Burkholderia cenocepacia BCAM2195 AMP-binding enzyme [B4EGC7]

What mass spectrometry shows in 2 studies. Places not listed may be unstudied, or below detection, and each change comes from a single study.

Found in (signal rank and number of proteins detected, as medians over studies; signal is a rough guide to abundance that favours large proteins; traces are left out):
  cultured cells: #520 of 2200 (2 studies, 150 to 890)

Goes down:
  Burkholderia cenocepacia K56-2 whole cells grown in LB | OGC deletion vs wild type | 1.8× (n=5)
  Burkholderia cenocepacia K56-2 whole cells grown in LB | pglL and OGC double deletion vs wild type | 1.5× (n=5)